Proteome of lumbar spinal cord from 12-month-old wild-type and C9orf72 dipeptide-repeat knock-in mice (1 to 314 of 6919)

Lumbar spinal cord from 12-month-old mice was analysed by isobaric-tag quantitative proteomics, pooling wild-type animals with knock-in mice that express 400-repeat poly-glycine-arginine or poly-proline-arginine from the C9orf72 locus. These dipeptide-repeat proteins are produced from the GGGGCC repeat expansion in C9orf72 that is the most common genetic cause of ALS and frontotemporal dementia, and the knock-in also lowers C9orf72 itself.

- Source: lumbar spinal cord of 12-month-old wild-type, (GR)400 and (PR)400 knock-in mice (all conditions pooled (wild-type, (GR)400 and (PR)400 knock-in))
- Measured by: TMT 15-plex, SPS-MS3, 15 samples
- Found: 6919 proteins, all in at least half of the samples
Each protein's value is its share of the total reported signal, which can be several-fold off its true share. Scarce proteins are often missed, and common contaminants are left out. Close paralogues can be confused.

Myelin basic protein (Mbp) [P04370]: 26000 ppm; Tubulin beta-4B chain (Tubb4b) [P68372]: 14000 ppm; Tubulin alpha-1B chain (Tuba1b) [P05213]: 11000 ppm; Myelin protein P0 (Mpz) [P27573]: 10000 ppm; Neurofilament medium polypeptide (Nefm) [P08553]: 10000 ppm; Myelin proteolipid protein (Plp1) [P60202]: 9800 ppm; Heat shock cognate 71 kDa protein (Hspa8) [P63017]: 9100 ppm; Neurofilament light polypeptide (Nefl) [P08551]: 8900 ppm; 2',3'-cyclic-nucleotide 3'-phosphodiesterase (Cnp) [P16330]: 8900 ppm; ATP synthase F(1) complex catalytic subunit beta, mitochondrial (Atp5f1b) [P56480]: 8100 ppm; Sodium/potassium-transporting ATPase subunit alpha-2 (Atp1a2) [Q6PIE5]: 7800 ppm; Glyceraldehyde-3-phosphate dehydrogenase (Gapdh) [P16858]: 7700 ppm; Neurofilament heavy polypeptide (Nefh) [P19246]: 7200 ppm; Pyruvate kinase PKM (Pkm) [P52480]: 7200 ppm; Periaxin (Prx) [O55103]: 6700 ppm; Spectrin alpha chain, non-erythrocytic 1 (Sptan1) [P16546]: 6400 ppm; Spectrin beta chain, non-erythrocytic 1 (Sptbn1) [Q62261]: 6300 ppm; Peptidyl-prolyl cis-trans isomerase A (Ppia) [P17742]: 6300 ppm; Actin, cytoplasmic 1 (Actb) [P60710]: 6300 ppm; Creatine kinase B-type (Ckb) [Q04447]: 5500 ppm.
Cytoplasmic dynein 1 heavy chain 1 (Dync1h1) [Q9JHU4]: 5400 ppm; Plectin (Plec) [Q9QXS1]: 5200 ppm; ATP synthase F(1) complex subunit alpha, mitochondrial (Atp5f1a) [Q03265]: 5100 ppm; Dihydropyrimidinase-related protein 2 (Dpysl2) [O08553]: 5000 ppm; Malate dehydrogenase, mitochondrial (Mdh2) [P08249]: 5000 ppm; Sodium/potassium-transporting ATPase subunit alpha-3 (Atp1a3) [Q6PIC6]: 4900 ppm; Syntaxin-binding protein 1 (Stxbp1) [O08599]: 4500 ppm; Glial fibrillary acidic protein (Gfap) [P03995]: 4400 ppm; Alpha-internexin (Ina) [P46660]: 4400 ppm; Alpha-enolase (Eno1) [P17182]: 4100 ppm; Aconitate hydratase, mitochondrial (Aco2) [Q99KI0]: 3900 ppm; Superoxide dismutase [Cu-Zn] (Sod1) [P08228]: 3700 ppm; Cofilin-1 (Cfl1) [P18760]: 3500 ppm; Histone H4 (H4c1) [P62806]: 3500 ppm; Non-selective voltage-gated ion channel VDAC1 (Vdac1) [Q60932]: 3400 ppm; Clathrin heavy chain 1 (Cltc) [Q68FD5]: 3300 ppm; ADP/ATP translocase 2 (Slc25a5) [P51881]: 3200 ppm; Glutamate dehydrogenase 1, mitochondrial (Glud1) [P26443]: 3200 ppm; Fructose-bisphosphate aldolase A (Aldoa) [P05064]: 3200 ppm; Microtubule-associated protein 1B (Map1b) [P14873]: 3000 ppm.
Malate dehydrogenase, cytoplasmic (Mdh1) [P14152]: 3000 ppm; Vesicle-fusing ATPase (Nsf) [P46460]: 3000 ppm; Fructose-bisphosphate aldolase C (Aldoc) [P05063]: 2900 ppm; Gamma-enolase (Eno2) [P17183]: 2900 ppm; Triosephosphate isomerase (Tpi1) [P17751]: 2800 ppm; Tubulin beta-5 chain (Tubb5) [P99024]: 2800 ppm; Elongation factor 1-alpha 2 (Eef1a2) [P62631]: 2700 ppm; Ubiquitin-like modifier-activating enzyme 1 (Uba1) [Q02053]: 2600 ppm; Phosphoglycerate kinase 1 (Pgk1) [P09411]: 2500 ppm; Creatine kinase U-type, mitochondrial (Ckmt1) [P30275]: 2400 ppm; Cytochrome c, somatic (Cycs) [P62897]: 2300 ppm; Microtubule-associated protein 1A (Map1a) [Q9QYR6]: 2200 ppm; Glutamine synthetase (Glul) [P15105]: 2200 ppm; Dynamin-1 (Dnm1) [P39053]: 2200 ppm; Guanine nucleotide-binding protein G(I)/G(S)/G(T) subunit beta-2 (Gnb2) [P62880]: 2200 ppm; Heat shock protein HSP 90-beta (Hsp90ab1) [P11499]: 2200 ppm; Glycogen phosphorylase, brain form (Pygb) [Q8CI94]: 2100 ppm; Peripherin (Prph) [P15331]: 2100 ppm; Excitatory amino acid transporter 2 (Slc1a2) [P43006]: 2100 ppm; Dihydropteridine reductase (Qdpr) [Q8BVI4]: 2100 ppm.
Microtubule-associated protein 6 (Map6) [Q7TSJ2]: 2100 ppm; Synapsin-1 (Syn1) [O88935]: 2000 ppm; NAD-dependent protein deacetylase sirtuin-2 (Sirt2) [Q8VDQ8]: 2000 ppm; Dihydropyrimidinase-related protein 3 (Dpysl3) [Q62188]: 2000 ppm; Stress-induced-phosphoprotein 1 (Stip1) [Q60864]: 2000 ppm; 60 kDa heat shock protein, mitochondrial (Hspd1) [P63038]: 2000 ppm; Transitional endoplasmic reticulum ATPase (Vcp) [Q01853]: 1900 ppm; Glutathione S-transferase Mu 1 (Gstm1) [P10649]: 1900 ppm; Glucose-6-phosphate isomerase (Gpi) [P06745]: 1900 ppm; Histone H2B type 2-B (H2bc18/H2bc14) [Q64525]: 1900 ppm; V-type proton ATPase subunit B, brain isoform (Atp6v1b2) [P62814]: 1900 ppm; Hexokinase-1 (Hk1) [P17710]: 1800 ppm; Fatty acid synthase (Fasn) [P19096]: 1800 ppm; Heat shock 70 kDa protein 12A (Hspa12a) [Q8K0U4]: 1800 ppm; Solute carrier family 25 member 3 (Slc25a3) [Q8VEM8]: 1800 ppm; Microtubule-associated protein 2 (Map2) [P20357]: 1700 ppm; Fumarate hydratase, mitochondrial (Fh) [P97807]: 1700 ppm; Succinate-semialdehyde dehydrogenase, mitochondrial (Aldh5a1) [Q8BWF0]: 1700 ppm; NADH-ubiquinone oxidoreductase 75 kDa subunit, mitochondrial (Ndufs1) [Q91VD9]: 1700 ppm; Rab GDP dissociation inhibitor alpha (Gdi1) [P50396]: 1700 ppm.
Band 4.1-like protein 3 (Epb41l3) [Q9WV92]: 1700 ppm; Aspartate aminotransferase, cytoplasmic (Got1) [P05201]: 1700 ppm; Pyruvate dehydrogenase E1 component subunit beta, mitochondrial (Pdhb) [Q9D051]: 1700 ppm; Peroxiredoxin-5, mitochondrial (Prdx5) [P99029]: 1600 ppm; Tubulin beta-3 chain (Tubb3) [Q9ERD7]: 1600 ppm; Trifunctional enzyme subunit alpha, mitochondrial (Hadha) [Q8BMS1]: 1600 ppm; ATP synthase peripheral stalk subunit d, mitochondrial (Atp5pd) [Q9DCX2]: 1500 ppm; Carbonic anhydrase 2 (Ca2) [P00920]: 1500 ppm; AP-2 complex subunit alpha-1 (Ap2a1) [P17426]: 1500 ppm; 14-3-3 protein zeta/delta (Ywhaz) [P63101]: 1500 ppm; Electrogenic aspartate/glutamate antiporter SLC25A12, mitochondrial (Slc25a12) [Q8BH59]: 1500 ppm; MICOS complex subunit Mic60 (Immt) [Q8CAQ8]: 1500 ppm; V-type proton ATPase catalytic subunit A (Atp6v1a) [P50516]: 1400 ppm; 2-oxoglutarate dehydrogenase complex component E1 (Ogdh) [Q60597]: 1400 ppm; Tubulin beta-2A chain (Tubb2a) [Q7TMM9]: 1400 ppm; Heat shock protein HSP 90-alpha (Hsp90aa1) [P07901]: 1400 ppm; Aspartate aminotransferase, mitochondrial (Got2) [P05202]: 1400 ppm; Glycogen phosphorylase, muscle form (Pygm) [Q9WUB3]: 1400 ppm; Plasma membrane calcium-transporting ATPase 2 (Atp2b2) [Q9R0K7]: 1400 ppm; Cytochrome c oxidase subunit 5B, mitochondrial (Cox5b) [P19536]: 1400 ppm.
Phosphatidylethanolamine-binding protein 1 (Pebp1) [P70296]: 1400 ppm; Sodium/potassium-transporting ATPase subunit beta-1 (Atp1b1) [P14094]: 1400 ppm; Puromycin-sensitive aminopeptidase (Npepps) [Q11011]: 1400 ppm; Pyruvate dehydrogenase E1 component subunit alpha, somatic form, mitochondrial (Pdha1) [P35486]: 1300 ppm; Filamin-A (Flna) [Q8BTM8]: 1300 ppm; Unconventional myosin-Va (Myo5a) [Q99104]: 1300 ppm; Ankyrin-2 (Ank2) [Q8C8R3]: 1300 ppm; Syntaxin-1B (Stx1b) [P61264]: 1300 ppm; Stress-70 protein, mitochondrial (Hspa9) [P38647]: 1300 ppm; Neural cell adhesion molecule 1 (Ncam1) [P13595]: 1300 ppm; Tenascin-R (Tnr) [Q8BYI9]: 1300 ppm; 14-3-3 protein epsilon (Ywhae) [P62259]: 1300 ppm; Moesin (Msn) [P26041]: 1300 ppm; Solute carrier family 12 member 5 (Slc12a5) [Q91V14]: 1300 ppm; Phosphoglycerate mutase 1 (Pgam1) [Q9DBJ1]: 1300 ppm; Myosin-10 (Myh10) [Q61879]: 1300 ppm; Transketolase (Tkt) [P40142]: 1300 ppm; ATP-citrate synthase (Acly) [Q91V92]: 1300 ppm; Isocitrate dehydrogenase [NAD] subunit alpha, mitochondrial (Idh3a) [Q9D6R2]: 1300 ppm; ATP-dependent 6-phosphofructokinase, platelet type (Pfkp) [Q9WUA3]: 1200 ppm.
L-lactate dehydrogenase B chain (Ldhb) [P16125]: 1200 ppm; Transgelin-3 (Tagln3) [Q9R1Q8]: 1200 ppm; Guanine nucleotide-binding protein G(I)/G(S)/G(T) subunit beta-1 (Gnb1) [P62874]: 1200 ppm; Sodium/potassium-transporting ATPase subunit alpha-1 (Atp1a1) [Q8VDN2]: 1200 ppm; Vimentin (Vim) [P20152]: 1200 ppm; Elongation factor 1-gamma (Eef1g) [Q9D8N0]: 1200 ppm; Transaldolase (Taldo1) [Q93092]: 1200 ppm; Profilin-1 (Pfn1) [P62962]: 1200 ppm; ADP/ATP translocase 1 (Slc25a4) [P48962]: 1200 ppm; Ras-related C3 botulinum toxin substrate 1 (Rac1) [P63001]: 1200 ppm; Elongation factor 1-alpha 1 (Eef1a1) [P10126]: 1200 ppm; V-type proton ATPase subunit E 1 (Atp6v1e1) [P50518]: 1200 ppm; Ubiquitin carboxyl-terminal hydrolase 5 (Usp5) [P56399]: 1200 ppm; Heterogeneous nuclear ribonucleoproteins A2/B1 (Hnrnpa2b1) [O88569]: 1100 ppm; ATP-dependent 6-phosphofructokinase, muscle type (Pfkm) [P47857]: 1100 ppm; Leukocyte elastase inhibitor A (Serpinb1a) [Q9D154]: 1100 ppm; Serotransferrin (Tf) [Q921I1]: 1100 ppm; Peroxiredoxin-1 (Prdx1) [P35700]: 1100 ppm; Aldehyde dehydrogenase 1A1 (Aldh1a1) [P24549]: 1100 ppm; GTP-binding nuclear protein Ran (Ran) [P62827]: 1100 ppm.
Unconventional myosin-Id (Myo1d) [Q5SYD0]: 1100 ppm; Tubulin beta-4A chain (Tubb4a) [Q9D6F9]: 1100 ppm; Ubiquitin carboxyl-terminal hydrolase isozyme L1 (Uchl1) [Q9R0P9]: 1100 ppm; Tubulin polymerization-promoting protein family member 3 (Tppp3) [Q9CRB6]: 1100 ppm; Contactin-1 (Cntn1) [P12960]: 1100 ppm; Pyruvate carboxylase, mitochondrial (Pc) [Q05920]: 1100 ppm; AP-2 complex subunit mu (Ap2m1) [P84091]: 1100 ppm; Annexin A6 (Anxa6) [P14824]: 1100 ppm; Protein NDRG2 (Ndrg2) [Q9QYG0]: 1100 ppm; Glycerol-3-phosphate dehydrogenase, mitochondrial (Gpd2) [Q64521]: 1100 ppm; 4-aminobutyrate aminotransferase, mitochondrial (Abat) [P61922]: 1100 ppm; Tubulin polymerization-promoting protein (Tppp) [Q7TQD2]: 1000 ppm; Ras-related protein Rap-1A (Rap1a) [P62835]: 1000 ppm; Heat shock 70 kDa protein 4L (Hspa4l) [P48722]: 1000 ppm; Ubiquitin-conjugating enzyme E2 N (Ube2n) [P61089]: 1000 ppm; Annexin A5 (Anxa5) [P48036]: 1000 ppm; Heat shock protein 105 kDa (Hsph1) [Q61699]: 1000 ppm; Succinate dehydrogenase [ubiquinone] flavoprotein subunit, mitochondrial (Sdha) [Q8K2B3]: 1000 ppm; Calcium-dependent secretion activator 1 (Cadps) [Q80TJ1]: 1000 ppm; Hsc70-interacting protein (St13) [Q99L47]: 990 ppm.
Septin-7 (Septin7) [O55131]: 990 ppm; Talin-1 (Tln1) [P26039]: 990 ppm; Isocitrate dehydrogenase [NADP] cytoplasmic (Idh1) [O88844]: 980 ppm; Calretinin (Calb2) [Q08331]: 980 ppm; Breast carcinoma-amplified sequence 1 homolog (Bcas1) [Q80YN3]: 970 ppm; Protein kinase C and casein kinase substrate in neurons protein 1 (Pacsin1) [Q61644]: 970 ppm; Elongation factor 2 (Eef2) [P58252]: 960 ppm; Myosin-9 (Myh9) [Q8VDD5]: 950 ppm; Glutathione S-transferase P 1 (Gstp1/Gstp2) [P19157]: 950 ppm; Laminin subunit alpha-2 (Lama2) [Q60675]: 950 ppm; Heterogeneous nuclear ribonucleoprotein A3 (Hnrnpa3) [Q8BG05]: 930 ppm; Heat shock 70 kDa protein 4 (Hspa4) [Q61316]: 920 ppm; Alpha-synuclein (Snca) [O55042]: 910 ppm; Aldehyde dehydrogenase, mitochondrial (Aldh2) [P47738]: 910 ppm; N(G),N(G)-dimethylarginine dimethylaminohydrolase 1 (Ddah1) [Q9CWS0]: 910 ppm; Tubulin beta-6 chain (Tubb6) [Q922F4]: 900 ppm; F-box only protein 2 (Fbxo2) [Q80UW2]: 890 ppm; Serine/threonine-protein phosphatase 2A 65 kDa regulatory subunit A alpha isoform (Ppp2r1a) [Q76MZ3]: 890 ppm; Histone H1.0 (H1-0) [P10922]: 890 ppm; Superoxide dismutase [Mn], mitochondrial (Sod2) [P09671]: 880 ppm.
Protein disulfide-isomerase A3 (Pdia3) [P27773]: 880 ppm; Kinesin heavy chain isoform 5C (Kif5c) [P28738]: 870 ppm; 10 kDa heat shock protein, mitochondrial (Hspe1) [Q64433]: 870 ppm; Visinin-like protein 1 (Vsnl1) [P62761]: 870 ppm; Neurochondrin (Ncdn) [Q9Z0E0]: 860 ppm; Synaptotagmin-2 (Syt2) [P46097]: 860 ppm; Citrate synthase, mitochondrial (Cs) [Q9CZU6]: 850 ppm; Dystonin (Dst) [Q91ZU6]: 840 ppm; T-complex protein 1 subunit theta (Cct8) [P42932]: 840 ppm; Beta-soluble NSF attachment protein (Napb) [P28663]: 840 ppm; NADH dehydrogenase [ubiquinone] 1 alpha subcomplex subunit 9, mitochondrial (Ndufa9) [Q9DC69]: 830 ppm; Cytosolic 10-formyltetrahydrofolate dehydrogenase (Aldh1l1) [Q8R0Y6]: 810 ppm; Endophilin-A1 (Sh3gl2) [Q62420]: 810 ppm; Cytochrome c oxidase subunit 2 (Mtco2) [P00405]: 810 ppm; Cytosolic acyl coenzyme A thioester hydrolase (Acot7) [Q91V12]: 810 ppm; Cullin-associated NEDD8-dissociated protein 1 (Cand1) [Q6ZQ38]: 800 ppm; Acyl-CoA-binding protein (Dbi) [P31786]: 800 ppm; Non-selective voltage-gated ion channel VDAC2 (Vdac2) [Q60930]: 800 ppm; Ankyrin-1 (Ank1) [Q02357]: 790 ppm; von Willebrand factor A domain-containing protein 5A (Vwa5a) [Q99KC8]: 790 ppm.
Succinyl-CoA:3-ketoacid coenzyme A transferase 1, mitochondrial (Oxct1) [Q9D0K2]: 780 ppm; Ras-related protein Rab-3A (Rab3a) [P63011]: 780 ppm; Isoaspartyl peptidase/L-asparaginase (Asrgl1) [Q8C0M9]: 780 ppm; Dynamin-3 (Dnm3) [Q8BZ98]: 780 ppm; ATP synthase F(1) complex subunit gamma, mitochondrial (Atp5f1c) [Q91VR2]: 780 ppm; T-complex protein 1 subunit delta (Cct4) [P80315]: 770 ppm; Synapsin-2 (Syn2) [Q64332]: 770 ppm; Myc box-dependent-interacting protein 1 (Bin1) [O08539]: 770 ppm; Cytochrome c oxidase subunit 6B1 (Cox6b1) [P56391]: 770 ppm; Dynamin-like GTPase OPA1, mitochondrial (Opa1) [P58281]: 770 ppm; AP-2 complex subunit beta (Ap2b1) [Q9DBG3]: 770 ppm; Dihydrolipoyl dehydrogenase, mitochondrial (Dld) [O08749]: 770 ppm; Nesprin-1 (Syne1) [Q6ZWR6]: 760 ppm; Dihydropyrimidinase-related protein 5 (Dpysl5) [Q9EQF6]: 760 ppm; Vinculin (Vcl) [Q64727]: 760 ppm; NADH dehydrogenase [ubiquinone] 1 alpha subcomplex subunit 10, mitochondrial (Ndufa10) [Q99LC3]: 760 ppm; Talin-2 (Tln2) [Q71LX4]: 750 ppm; Calcium/calmodulin-dependent protein kinase type II subunit beta (Camk2b) [P28652]: 750 ppm; Succinate--CoA ligase [ADP-forming] subunit beta, mitochondrial (Sucla2) [Q9Z2I9]: 750 ppm; Cytochrome b-c1 complex subunit 2, mitochondrial (Uqcrc2) [Q9DB77]: 750 ppm.
Kinesin-like protein KIF21A (Kif21a) [Q9QXL2]: 740 ppm; Filamin-B (Flnb) [Q80X90]: 740 ppm; Histone H2AX (H2ax) [P27661]: 730 ppm; Succinate--CoA ligase [ADP/GDP-forming] subunit alpha, mitochondrial (Suclg1) [Q9WUM5]: 730 ppm; Microtubule-actin cross-linking factor 1, isoforms 1/2/3/4 (Macf1) [Q9QXZ0]: 730 ppm; Rho GDP-dissociation inhibitor 1 (Arhgdia) [Q99PT1]: 730 ppm; Contactin-associated protein 1 (Cntnap1) [O54991]: 720 ppm; D-dopachrome decarboxylase (Ddt) [O35215]: 720 ppm; Non-selective voltage-gated ion channel VDAC3 (Vdac3) [Q60931]: 710 ppm; T-complex protein 1 subunit epsilon (Cct5) [P80316]: 710 ppm; Dynactin subunit 1 (Dctn1) [O08788]: 710 ppm; Nucleolin (Ncl) [P09405]: 710 ppm; Cytochrome c oxidase subunit 4 isoform 1, mitochondrial (Cox4i1) [P19783]: 710 ppm; ATP synthase peripheral stalk subunit b, mitochondrial (Atp5pb) [Q9CQQ7]: 690 ppm; T-complex protein 1 subunit gamma (Cct3) [P80318]: 690 ppm; Rho-related GTP-binding protein RhoG (Rhog) [P84096]: 690 ppm; Ubiquitin-ribosomal protein eS31 fusion protein (Rps27a/Ubb/Ubc) [P62983]: 690 ppm; D-3-phosphoglycerate dehydrogenase (Phgdh) [Q61753]: 690 ppm; Microtubule-associated protein 4 (Map4) [P27546]: 690 ppm; Dynamin-1-like protein (Dnm1l) [Q8K1M6]: 680 ppm.
Cytochrome b-c1 complex subunit 1, mitochondrial (Uqcrc1) [Q9CZ13]: 680 ppm; Adenylyl cyclase-associated protein 1 (Cap1) [P40124]: 680 ppm; Prelamin-A/C (Lmna) [P48678]: 680 ppm; V-type proton ATPase subunit H (Atp6v1h) [Q8BVE3]: 670 ppm; Succinate dehydrogenase [ubiquinone] iron-sulfur subunit, mitochondrial (Sdhb) [Q9CQA3]: 670 ppm; Electrogenic sodium bicarbonate cotransporter 1 (Slc4a4) [O88343]: 670 ppm; Dihydrolipoyllysine-residue acetyltransferase component of pyruvate dehydrogenase complex, mitochondrial (Dlat) [Q8BMF4]: 670 ppm; Tubulin alpha-1A chain (Tuba1a) [P68369]: 670 ppm; Elongation factor Tu, mitochondrial (Tufm) [Q8BFR5]: 660 ppm; Annexin A2 (Anxa2) [P07356]: 660 ppm; T-complex protein 1 subunit beta (Cct2) [P80314]: 660 ppm; NADH dehydrogenase [ubiquinone] iron-sulfur protein 2, mitochondrial (Ndufs2) [Q91WD5]: 660 ppm; Phosphoglucomutase-1 (Pgm1) [Q9D0F9]: 650 ppm; S-adenosylhomocysteine hydrolase-like protein 1 (Ahcyl1) [Q80SW1]: 650 ppm; NADH dehydrogenase [ubiquinone] flavoprotein 1, mitochondrial (Ndufv1) [Q91YT0]: 650 ppm; Phosphoserine aminotransferase (Psat1) [Q99K85]: 650 ppm; Alpha-1-antitrypsin 1-4 (Serpina1d) [Q00897]: 640 ppm; Synaptojanin-1 (Synj1) [Q8CHC4]: 640 ppm; DmX-like protein 2 (Dmxl2) [Q8BPN8]: 640 ppm; Macrophage migration inhibitory factor (Mif) [P34884]: 640 ppm.
Ubiquitin thioesterase OTUB1 (Otub1) [Q7TQI3]: 630 ppm; Myosin-14 (Myh14) [Q6URW6]: 630 ppm; Protein bassoon (Bsn) [O88737]: 630 ppm; Cofilin-2 (Cfl2) [P45591]: 630 ppm; Neurofascin (Nfasc) [Q810U3]: 630 ppm; 14-3-3 protein gamma (Ywhag) [P61982]: 630 ppm; Destrin (Dstn) [Q9R0P5]: 630 ppm; Synaptic vesicle membrane protein VAT-1 homolog (Vat1) [Q62465]: 630 ppm; Solute carrier family 12 member 2 (Slc12a2) [P55012]: 620 ppm; Receptor-type tyrosine-protein phosphatase zeta (Ptprz1) [B9EKR1]: 620 ppm; Myelin-oligodendrocyte glycoprotein (Mog) [Q61885]: 620 ppm; Glycerol-3-phosphate dehydrogenase [NAD(+)], cytoplasmic (Gpd1) [P13707]: 620 ppm; Band 4.1-like protein 2 (Epb41l2) [O70318]: 620 ppm; Fascin (Fscn1) [Q61553]: 610 ppm; Tropomyosin alpha-3 chain (Tpm3) [P21107]: 610 ppm; Sepiapterin reductase (Spr) [Q64105]: 610 ppm; Electron transfer flavoprotein subunit alpha, mitochondrial (Etfa) [Q99LC5]: 610 ppm; Septin-5 (Septin5) [Q9Z2Q6]: 600 ppm; Synaptosomal-associated protein 25 (Snap25) [P60879]: 600 ppm; Peroxiredoxin-6 (Prdx6) [O08709]: 600 ppm.
High mobility group protein B1 (Hmgb1) [P63158]: 600 ppm; Cytosol aminopeptidase (Lap3) [Q9CPY7]: 600 ppm; Tryptophan--tRNA ligase, cytoplasmic (Wars1) [P32921]: 590 ppm; Adenosylhomocysteinase (Ahcy) [P50247]: 590 ppm; Acetyl-CoA acetyltransferase, mitochondrial (Acat1) [Q8QZT1]: 590 ppm; Trifunctional enzyme subunit beta, mitochondrial (Hadhb) [Q99JY0]: 590 ppm; Complexin-1 (Cplx1) [P63040]: 590 ppm; Collagen alpha-5(VI) chain (Col6a5) [A6H584]: 590 ppm; Peroxiredoxin-2 (Prdx2) [Q61171]: 590 ppm; Methylglutaconyl-CoA hydratase, mitochondrial (Auh) [Q9JLZ3]: 580 ppm; Long-chain-fatty-acid--CoA ligase 6 (Acsl6) [Q91WC3]: 580 ppm; NAD(P)H-hydrate epimerase (Naxe) [Q8K4Z3]: 580 ppm; Gephyrin (Gphn) [Q8BUV3]: 580 ppm; Sarcoplasmic/endoplasmic reticulum calcium ATPase 2 (Atp2a2) [O55143]: 580 ppm; Clathrin light chain B (Cltb) [Q6IRU5]: 580 ppm; Guanine nucleotide-binding protein G(o) subunit alpha (Gnao1) [P18872]: 580 ppm; Mitochondrial import receptor subunit TOM70 (Tomm70) [Q9CZW5]: 570 ppm; Dihydrolipoyllysine-residue succinyltransferase component of 2-oxoglutarate dehydrogenase complex, mitochondrial (Dlst) [Q9D2G2]: 570 ppm; AP-2 complex subunit alpha-2 (Ap2a2) [P17427]: 570 ppm; Protein disulfide-isomerase (P4hb) [P09103]: 570 ppm.
Enoyl-CoA hydratase, mitochondrial (Echs1) [Q8BH95]: 570 ppm; Guanine nucleotide-binding protein G(i) subunit alpha-2 (Gnai2) [P08752]: 570 ppm; Glyoxalase domain-containing protein 4 (Glod4) [Q9CPV4]: 560 ppm; Gamma-synuclein (Sncg) [Q9Z0F7]: 550 ppm; Hippocalcin-like protein 1 (Hpcal1) [P62748]: 550 ppm; Prolargin (Prelp) [Q9JK53]: 550 ppm; Protein piccolo (Pclo) [Q9QYX7]: 550 ppm; Aggrecan core protein (Acan) [Q61282]: 550 ppm; Alpha-ketoglutarate dehydrogenase component 4 (Kgd4) [Q9CQX8]: 550 ppm; Glycerol kinase (Gk) [Q64516]: 540 ppm; Prolow-density lipoprotein receptor-related protein 1 (Lrp1) [Q91ZX7]: 540 ppm; Amino acid transporter heavy chain SLC3A2 (Slc3a2) [P10852]: 540 ppm; Hydroxyacyl-coenzyme A dehydrogenase, mitochondrial (Hadh) [Q61425]: 540 ppm; Clathrin coat assembly protein AP180 (Snap91) [Q61548]: 540 ppm.

Myelin basic protein heads the list, with other myelin proteins, tubulins and neurofilaments close behind, as expected for spinal cord rich in myelinated axons. Periaxin and myelin protein P0 are Schwann-cell myelin proteins and most likely come from attached nerve roots. Hemoglobin and albumin indicate residual blood.